Title: FADS3 (Fatty acid desaturase 3) in Homo sapiens

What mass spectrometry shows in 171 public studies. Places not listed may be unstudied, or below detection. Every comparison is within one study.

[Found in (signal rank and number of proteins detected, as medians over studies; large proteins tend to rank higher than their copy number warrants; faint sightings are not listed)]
• lung microvascular endothelial cells | no. 1100 of 4600 (1 study)
• left ventricle myocardium | no. 1100 of 2800 (1 study)
• bone marrow stromal stem cells | no. 1600 of 3700 (1 study)
• myotubes | no. 1400 of 2500 (1 study)
• VM-Cub-1 cells | no. 1400 of 2400 (1 study)
• ACH-3P cells | no. 1500 of 2600 (1 study)
• KGN cells | no. 2000 of 4200 (2 studies, 1700 to 2200)
• HFFF-TERT fibroblasts (Homo sapiens with Human betaherpesvirus 5) | no. 2500 of 6200 (1 study)
• HBLAK cells | no. 1500 of 2400 (1 study)
• LP-1 cells | no. 2800 of 8100 (1 study)
• mesangial cells | no. 2700 of 6800 (1 study)
• OPM-2 cells | no. 2900 of 8100 (1 study)
• 2-cell embryo | no. 2600 of 6100 (1 study)
• H226 cells | no. 1900 of 3100 (1 study)
• subcutaneous adipose tissue | no. 2100 of 3900 (1 study)
• aortic endothelial cells | no. 2100 of 3700 (1 study)
• hepatic stellate cells | no. 2700 of 6400 (1 study)
• astrocytes | no. 2600 of 5600 (1 study)
• HSMM-C3 cells | no. 2300 of 4100 (1 study)
• SGBS preadipocytes | no. 1800 of 2600 (1 study)
• MDA-MB-231 cells | no. 3300 of 7700 (7 studies, 2800 to 5000)
• cancer-associated fibroblasts | no. 3000 of 6400 (1 study)
• N/TERT-1 keratinocytes | no. 3100 of 6900 (1 study)
• hTERT RPE-1 cells | no. 3400 of 7800 (2 studies, 2500 to 4200)
• RH36 cells | no. 2600 of 4300 (1 study)
• limbal epithelial stem cells | no. 2600 of 4100 (1 study)
• Hs 578T cells | no. 3100 of 5800 (1 study)
• SCaBER cells | no. 3000 of 5400 (1 study)
• fibroblasts | no. 3500 of 7300 (3 studies, 2700 to 4000)
• A431 cells | no. 3700 of 7900 (1 study)
• bone marrow mesenchymal stromal cells | no. 3100 of 5800 (1 study)
• renal proximal tubular epithelial cells | no. 3600 of 7500 (1 study)
• germinal vesicle oocytes | no. 3200 of 6000 (1 study)
• astrocytes (Homo sapiens with Severe acute respiratory syndrome coronavirus 2) | no. 3100 of 5600 (1 study)
• MRC-5 cells (Homo sapiens with Simian adenovirus Y25 with Severe acute respiratory syndrome coronavirus 2) | no. 3200 of 5900 (1 study)
• IMR-90 cells | no. 3600 of 7500 (1 study)
• iPSC-derived retinal pigment epithelium | no. 3700 of 7600 (1 study)
• keratinocytes | no. 2600 of 3800 (1 study)
• MRC-5 cells | no. 3300 of 5900 (1 study)
• 1321N1 cells | no. 4500 of 11000 (1 study)
• renal proximal tubular epithelial cells (Homo sapiens with BK polyomavirus) | no. 3800 of 7500 (1 study)
• astrocytes (Homo sapiens with Human immunodeficiency virus 1 with Severe acute respiratory syndrome coronavirus 2) | no. 3300 of 5600 (1 study)
• interventricular septum | no. 3200 of 5400 (1 study)
• foreskin fibroblasts | no. 3800 of 7200 (1 study)
• HFF-1 cells (Homo sapiens with Human betaherpesvirus 5) | no. 3200 of 5100 (1 study)
• liver sinusoidal endothelial cells | no. 3800 of 6800 (1 study)
• cultured adipocytes | no. 3500 of 6000 (1 study)
• umbilical vein endothelial cells | no. 3500 of 5900 (3 studies, 2300 to 3700)
• KYSE-270 cells | no. 4200 of 8300 (1 study)
• SK-MEL-147 cells | no. 4100 of 8000 (1 study)
• HMC3 cells | no. 4200 of 8100 (2 studies, 3300 to 5100)
• K562 cells | no. 4000 of 7300 (7 studies, 2800 to 5600)
• valve interstitial cells | no. 4100 of 7600 (1 study)
• dermal fibroblasts | no. 3400 of 5300 (4 studies, 2000 to 4100)
• fibroblasts (Homo sapiens with Murine respirovirus) | no. 4000 of 7300 (1 study)
• iPSC-derived astrocytes (Homo sapiens with JC polyomavirus) | no. 4100 of 7600 (1 study)
• endothelial colony forming cells | no. 4300 of 8300 (1 study)
• SK-MEL-239 cells | no. 3300 of 4700 (1 study)
• blood outgrowth endothelial cells | no. 4400 of 8300 (1 study)
• proximal tubular epithelial cells | no. 3900 of 6400 (1 study)
• pericytes | no. 3900 of 6500 (1 study)
• HUVEC | no. 3900 of 6500 (3 studies, 3200 to 4100)
• HFF-1 cells | no. 4200 of 7200 (2 studies, 3400 to 5000)
• A375R cells | no. 3700 of 5600 (1 study)
• LM2 cells | no. 4200 of 7400 (1 study)
• LS174T cells | no. 3800 of 6000 (1 study)
• OVCAR-8 cells | no. 4000 of 6300 (2 studies, 3900 to 4000)
• U2OS cells | no. 4300 of 7300 (4 studies, 3500 to 5400)
• skin fibroblasts | no. 4300 of 7300 (2 studies, 2500 to 6100)
• fibroblasts (Homo sapiens with human cytomegalovirus) | no. 4100 of 6600 (1 study)
• glioblastoma cells | no. 4700 of 8700 (2 studies, 4600 to 4900)
• cholangiocytes | no. 4400 of 7500 (1 study)
• 1BR3-hTERT cells | no. 4400 of 7400 (1 study)
• retinal pigment epithelium | no. 4300 of 7100 (1 study)
• anterior lens capsule | no. 3800 of 5500 (1 study)
• MCF7 cells | no. 4700 of 8300 (1 study)
• SW480 cells | no. 4900 of 8500 (1 study)
• induced pluripotent stem cells | no. 4700 of 7900 (4 studies, 3400 to 6200)
• Huh7 cells | no. 4900 of 8600 (4 studies, 4600 to 6400)
• adrenal gland | no. 4200 of 6300 (1 study)
• mesenchymal stem cells | no. 4200 of 6300 (1 study)
• HCT116 cells | no. 4800 of 8100 (2 studies, 3500 to 6100)
• MCF10A cells | no. 4400 of 6800 (2 studies, 3800 to 5000)
• pericytes (Homo sapiens with Human immunodeficiency virus 1 with Severe acute respiratory syndrome coronavirus 2) | no. 4300 of 6500 (1 study)
• GAMG cells | no. 4500 of 7000 (2 studies, 4300 to 4700)
• THP-1 macrophages | no. 4500 of 7100 (1 study)
• NCI-H1975 cells | no. 4900 of 7900 (1 study)
• pericytes (Homo sapiens with Severe acute respiratory syndrome coronavirus 2) | no. 4400 of 6500 (1 study)
• iPSC-derived astrocytes | no. 4600 of 6900 (2 studies, 4400 to 4800)
• Huh7 cells (Homo sapiens with MERS coronavirus) | no. 4600 of 6900 (1 study)
• QBI-293 cells | no. 4700 of 7000 (1 study)
• HFFF-TERT fibroblasts (Homo sapiens with human cytomegalovirus) | no. 4800 of 7300 (1 study)
• kidney tubular epithelial cells | no. 5500 of 9200 (1 study)
• bone marrow mesenchymal stem cells | no. 4800 of 7100 (1 study)
• osteoblasts | no. 4900 of 7100 (1 study)
• A-498 cells | no. 5100 of 7400 (1 study)
• urothelial cells | no. 5200 of 7500 (1 study)
• urothelial cells (Homo sapiens with BK polyomavirus) | no. 5200 of 7500 (1 study)
• HaCaT cells | no. 5500 of 8400 (1 study)
• LPS141 cells | no. 5500 of 8200 (1 study)
• ARPE-19 cells | no. 5600 of 8300 (1 study)
• OVCAR-3 cells | no. 5800 of 8700 (2 studies, 5100 to 6600)
• LS180 cells | no. 6900 of 11000 (1 study)
• PC-3 cells | no. 6300 of 9000 (1 study)

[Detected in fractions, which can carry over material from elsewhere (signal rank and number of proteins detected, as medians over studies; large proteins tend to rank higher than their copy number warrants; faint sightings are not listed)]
• ARPE-19 cells, late endosomes | no. 360 of 2400 (1 study)
• glioblastoma cells, mitochondria-associated membranes | no. 1300 of 7500 (1 study)
• myoblasts, membranes | no. 850 of 3000 (1 study)

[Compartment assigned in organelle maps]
• endoplasmic reticulum | U2OS cells, liver, SGBS adipocytes
• endoplasmic reticulum, including peroxisome | HCC827 cells, U251 cells

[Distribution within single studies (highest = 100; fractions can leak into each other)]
• pleura cancer cell lines 100, upper aerodigestive tract cancer cell lines 43, thyroid cancer cells 38, ovary cancer cell lines 30, down to haematopoietic and lymphoid cancer cell lines 12
• HCC1937 cells 100, HCC1187 cells 64, MCF7 cells 64, HCC1569 cells 40, down to SK-BR-3 cells 31
• CAL-51 cells 100, MDA-MB-157 cells 97, HCC1143 cells 79, MCF7 cells 78, down to HCC1419 cells 39
• MDA-MB-231 cells 100, MDA-MB-468 cells 63, HCC2157 cells 52, HCC1937 cells 51, down to BT-549 cells 41
• TANOUE cells 100, 380 cells 85, NALL-1 cells 78, NALM-6 cells 69, down to DND-41 cells 22
• adipocytes 100, white adipose tissue 51, stromal vascular fraction 34
• A431 cells 100, SK-MEL-147 cells 71, NCI-H1975 cells 48, K562 cells 47, down to Jurkat cells 8

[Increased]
• 6 Gy irradiation (48 h) vs untreated, in PBRM1 knockout cells, in human 1BR3-hTERT immortalized fibroblasts: 1.5-fold (n=2)
• riboflavin-deficient vs 1 µM riboflavin medium, 144 h, in human A375 melanoma cells: 2-fold (n=5)
• bleomycin (60 ug/mL, 72 h) vs DMSO control, in human A549 lung adenocarcinoma cells: 1.5-fold (n=5)
• TGS1 knockdown vs control shRNA, in human acute myeloid leukaemia cells: 1.7-fold (n=3)
• osteogenic induction for 14 days vs growth medium (day 0), mock control cells, in human ASC/TERT1 adipose-derived mesenchymal stem cells carrying an empty vector: 11-fold (n=3)
• rosiglitazone vs solvent control, in adipocytes differentiated in culture from stromal vascular fraction cells of human subcutaneous adipose tissue: 1.9-fold (n=7)
• gefitinib-resistant HCC827/GR vs parental HCC827, in human HCC827 lung adenocarcinoma cells: 3.7-fold (n=3)
• TGFB1 (10 ng/mL, 48 h) vs untreated, in human HCCLM3 hepatocellular carcinoma cells: quantified only in TGFB1 (n=3)
• hypoxia (1% O2, 1 week) vs normoxia (21% O2), in human HEK293 wild-type cells: 2.2-fold (n=3)
• testosterone, follistatin and myokine cocktail combined vs untreated, in human embryonic stem cell-derived skeletal muscle myotubes (GENEA016 line) differentiated in culture: 1.9-fold (n=3)
• follistatin vs untreated, in human embryonic stem cell-derived skeletal muscle myotubes (GENEA016 line) differentiated in culture: 2.2-fold (n=3)
• PHD2 and GSTP1 double knockout vs control, in human HT29 colorectal cancer cells: 2-fold (n=3)
• ionizing radiation-induced senescence vs proliferating cells, in human hTERT RPE-1 retinal pigment epithelial cells: 2.3-fold (n=4)
• replicative senescent vs proliferative, both ATP-supplemented, in NP-40-insoluble fraction of human IMR90 lung fibroblasts: 1.7-fold (n=4)
• Inflachromene (5 days) vs untreated, in proliferative early-passage human IMR90 lung fibroblasts: 2.4-fold (n=3)
• replicative senescence vs proliferative, in human IMR90 lung fibroblasts: 1.6-fold (n=4)
• day 60 vs day 5 of maturation, cTnC D65A mutant, in human iPSC-derived cardiomyocytes: 3.9-fold (n=3)
• passage 0 vs day 17 of differentiation, in human induced pluripotent stem cells differentiated into keratinocytes in culture: 1.6-fold (n=5)
• PMA vs untreated, in SNORD127-inactivated cells, in human K562 cells with SNORD127 gene inactivated: 4.2-fold (n=3)
• PMA vs untreated, in SNORD98-inactivated cells, in human K562 cells with SNORD98 gene inactivated: 2.8-fold (n=4)
• PMA vs untreated, in SNORD91A-inactivated cells, in human K562 cells with SNORD91A gene inactivated: 3.1-fold (n=4)
• TGFb vs serum-free medium alone, in human LX2 hepatic stellate cells: 1.5-fold (n=3)
• TGF-β1 vs untreated, in human LX-2 hepatic stellate cell line lysates: 1.5-fold (n=6)
• palbociclib (7 days) vs DMSO, in serum-containing medium, in human MDA-MB-231 breast cancer cells: 2.1-fold (n=2)
• palbociclib (7 days) vs DMSO, serum-free medium for the last 24 h, in human MDA-MB-231 breast cancer cells: 2-fold (n=3)
• DOT1L inhibitor vs DMSO, in human OCI-Ly8 diffuse large B cell lymphoma cells: 2-fold (n=4)
• DOT1L inhibitor plus EZH2 inhibitor vs DMSO, in human OCI-Ly8 diffuse large B cell lymphoma cells: 2.3-fold (n=4)
• re-adherent cells vs spheroids, in human epithelial ovarian cancer cells: 1.4-fold (n=3)
• 500 nM brequinar (7 days) vs DMSO, in human PaTu-8902 pancreatic cancer cells: 2.2-fold (n=3)
• 5 uM brequinar (7 days) vs DMSO, in human PaTu-8902 pancreatic cancer cells: 1.4-fold (n=3)
• hypoxia (1% O2, 24 h) vs normoxia (20% O2, 24 h), in primary proximal tubular epithelial cells cultured from human kidney: 1.6-fold (n=3)
• palbociclib alone (enlarged) vs palbociclib plus Torin1 for 6 days, in human RPE1 cells arrested in G1 with palbociclib: 1.3-fold (n=3)
• enlarged cells vs contact-inhibited cells, both in palbociclib for 6 days, in human RPE1 cells arrested in G1 with palbociclib: 1.6-fold (n=3)
• CTCF degradation by IAA (24 h) vs untreated, in human SEM B-cell acute lymphoblastic leukemia cells carrying an auxin-inducible degron on CTCF: 1.4-fold (n=3)
• hypoxia vs normoxia, both at pH 7.4, in human SW1222 colorectal cancer cells: quantified only in hypoxia pH 7.4 (n=3)
• TBXT-inhibiting DARPin D4 vs control DARPin E3_5, both with non-targeting sgRNA, in human UM-Chor1 chordoma cells expressing Cas9: 2-fold (n=3)

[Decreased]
• 22Rv1 prostate cancer cells vs benign RWPE-1 cells, both in MEM, in human 22Rv1 prostate cancer cells vs human RWPE-1 benign prostate epithelial cells: 2.3-fold (n=3)
• dBET6-resistant vs parental, in human A1847 ovarian cancer cells: 1.8-fold (n=4)
• SARS-CoV-2 infection vs mock, in primary human brain astrocytes cultured from healthy cortical tissue: 1.5-fold (n=3)
• HIV-1 and SARS-CoV-2 co-infection vs mock, in primary human brain astrocytes cultured from healthy cortical tissue: 1.7-fold (n=3)
• Torin vs DMSO, in cultured human cells (FamC set): 1.6-fold (n=4)
• FBL knockdown vs scrambled control, 48 h, in cultured human cells: 1.3-fold (n=3)
• late basophilic stage vs proerythroblast/early basophilic stage, in FACS-sorted erythroid cells from in vitro differentiation of human CD34+ hematopoietic stem and progenitor cells: 2.5-fold (n=4)
• doxycycline-induced EWSR1-FLI1 knockdown vs untreated, in human EW-7 Ewing sarcoma cells with doxycycline-inducible EWSR1-FLI1 shRNA: 2.5-fold (n=3)
• indisulam (24 h) vs DMSO, in human HCT116 cells: 1.7-fold (n=6)
• narciclasine (24 h) vs DMSO, in human HMC3 microglial cells: 1.6-fold (n=3)
• Torin2 (24 h) vs DMSO, in human HMC3 microglial cells: 2.2-fold (n=3)
• induced hepatocytes vs iPSCs, both control, in induced hepatocytes differentiated from human iPSCs in culture vs human induced pluripotent stem cells: 2.3-fold (n=5)
• day 1 vs day 0 of neuronal differentiation, in H9 human embryonic stem cells differentiating into induced neurons by NGN2 induction: 1.8-fold (n=2)
• day 2 vs day 0 of neuronal differentiation, in H9 human embryonic stem cells differentiating into induced neurons by NGN2 induction: 2.6-fold (n=2)
• day 4 vs day 0 of neuronal differentiation, in H9 human embryonic stem cells differentiating into induced neurons by NGN2 induction: 5.2-fold (n=2)
• day 6 vs day 0 of neuronal differentiation, in H9 human embryonic stem cells differentiating into induced neurons by NGN2 induction: 7.1-fold (n=2); this study has 3 more such comparisons
• iPSC 201B7 vs parental dermal fibroblasts, in human induced pluripotent stem cells 201B7 vs human dermal fibroblasts HDF1388 in culture: 2.2-fold (n=3)
• day 17 of differentiation vs day 0, in human induced pluripotent stem cells differentiated into keratinocytes in culture: 1.7-fold (n=5)
• erdafitinib-resistant vs parental, in human JMSU1 bladder cancer cells: 2-fold (n=3)
• MYLIP knockdown vs non-targeting control, in lysosomes isolated by Lyso-IP from human K562 CRISPRi cells (total lysosomal extract): 1.4-fold (n=3)
• 50 µM forskolin (24 h) vs ethanol solvent control, in human KGN granulosa tumor cells: 1.9-fold (n=3)
• LNCaP prostate cancer cells vs benign RWPE-1 cells, both in MEM, in human LNCaP prostate cancer cells vs human RWPE-1 benign prostate epithelial cells: 2.1-fold (n=3)
• long-term estrogen-deprived (LTED) cells in their own estrogen-free medium vs parental cells in normal medium, in human MCF7 breast cancer cells: 1.7-fold (n=3)
• tamoxifen-resistant (TAMR) cells with 4-hydroxytamoxifen vs parental cells in normal medium, in human MCF7 breast cancer cells: 3.4-fold (n=3)
• TR-57 (150 nM, 48 h) vs DMSO vehicle, in human MDA-MB-231 triple-negative breast cancer cells: 1.7-fold (n=11)
• ALKAL2 with lorlatinib vs ALKAL2 alone, 24 h, in human NB1 neuroblastoma cells: 1.6-fold (n=2)
• KANSL2 overexpression vs empty-vector control, in human NCI-H929 multiple myeloma cells: 1.4-fold (n=4)
• doxycycline-induced EWSR1-FLI1 knockdown vs untreated, in human POE Ewing sarcoma cells with doxycycline-inducible EWSR1-FLI1 shRNA: 3.3-fold (n=3)
• miR-143 mimic vs scrambled control miRNA, in primary human retinal endothelial cells: 1.8-fold (n=4)
• 12 h after enzymatic dissociation vs undissociated monolayer, in human induced pluripotent stem cell-derived retinal pigment epithelium monolayers: 1.5-fold (n=3)
• 48 h after enzymatic dissociation vs undissociated monolayer, in human induced pluripotent stem cell-derived retinal pigment epithelium monolayers: 2.1-fold (n=3)
• 10 µM TBBPA vs DMSO (4 days), in in vitro differentiated human SGBS adipocytes: 2.5-fold (n=4)
• 10 µM TCBPA vs DMSO (4 days), in in vitro differentiated human SGBS adipocytes: 1.7-fold (n=4)
• 10 µM TBBPA vs DMSO (8 days), in in vitro differentiated human SGBS adipocytes: 4.6-fold (n=4)
• 10 µM TCBPA vs DMSO (8 days), in in vitro differentiated human SGBS adipocytes: 2-fold (n=4)
• MZ1-resistant vs parental, in human SUM159 breast cancer cells: 2.2-fold (n=4)
• MVA infection (12 h) vs mock-infected (12 h), in PMA-differentiated human THP-1 macrophages: 1.4-fold (n=2)
• MVA infection with cytosine arabinoside (12 h) vs mock-infected (12 h), in PMA-differentiated human THP-1 macrophages: 1.6-fold (n=2)
• BAP1 overexpression vs control, in trophoblast organoids derived from human trophoblast stem cells: 2.3-fold (n=3)
• temozolomide for 6 days vs untreated, in human U251 glioblastoma cells under continuous temozolomide treatment: quantified only in Day 0 (n=5)
• temozolomide for 10 days vs untreated, in human U251 glioblastoma cells under continuous temozolomide treatment: quantified only in Day 0 (n=5)
• EL133 vs DMSO, in human U2OS cells: 1.9-fold (n=4)
• laminar shear stress vs static, in human umbilical vein endothelial cells (HUVEC) cultured under flow or static conditions: 2.4-fold (n=4)

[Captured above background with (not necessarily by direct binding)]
• wild-type envelope pull-down vs control pull-down, in anti-FLAG pull-downs from human HaCaT keratinocytes expressing FLAG-tagged dengue virus envelope protein: quantified only in HaCaT WT E (n=3)
• E273T envelope pull-down vs control pull-down, in anti-FLAG pull-downs from human HaCaT keratinocytes expressing FLAG-tagged dengue virus envelope protein: quantified only in HaCaT E273T (n=3)
• wild-type envelope pull-down vs control pull-down, in anti-FLAG pull-downs from human Huh7 cells expressing FLAG-tagged dengue virus envelope protein: quantified only in Huh7 WT E (n=3)
• E273T envelope pull-down vs control pull-down, in anti-FLAG pull-downs from human Huh7 cells expressing FLAG-tagged dengue virus envelope protein: quantified only in Huh7 E273T (n=3)
• mEGFP-SEC22B pull-down vs mEGFP alone pull-down, in GFP-Trap pull-downs from lentivirally transduced human HUVECs: 9.6-fold (n=3)

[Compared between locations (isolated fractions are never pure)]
• primary adipocytes vs stromal vascular fraction, in Homo sapiens: 2.9-fold higher (n=7)
• cancer-associated fibroblasts vs cancer cell lines, in Homo sapiens: 3.5-fold higher (n=3)
• immortalized HCMEC/D3 cells vs primary HBMVEC, in Homo sapiens: 3.5-fold lower (n=3)
• fibroblast-like synoviocytes vs mesenchymal stromal cells, in Homo sapiens: 5.7-fold lower (n=5)